**Plasmodium falciparum PF3D7_1308100 – CCAAT-binding transcription factor, putative**

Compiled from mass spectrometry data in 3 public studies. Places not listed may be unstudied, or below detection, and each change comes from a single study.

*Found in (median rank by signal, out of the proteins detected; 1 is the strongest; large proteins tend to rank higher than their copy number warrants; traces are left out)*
- stage V gametocytes [#1200 of 2300 (1 study)]
- cultured cells [#2000 of 3800 (2 studies, 1900 to 2100)]
- gametocytes [#3000 of 4300 (1 study)]

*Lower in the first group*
- Plasmodium falciparum parasites in cultured human red blood cells, whole cell lysate; GID2 knockout vs wild type: 1.5× (n=5)
- Plasmodium falciparum IGP2 gametocytes in cultured human red blood cells; DPL deletion vs wild type, day 6: 1.9× (n=4)
- Plasmodium falciparum IGP2 gametocytes in cultured human red blood cells; DPL deletion vs wild type, day 9: 2.6× (n=4)
- Plasmodium falciparum IGP2 gametocytes in cultured human red blood cells; DPL deletion vs wild type, day 12: 3.2× (n=4)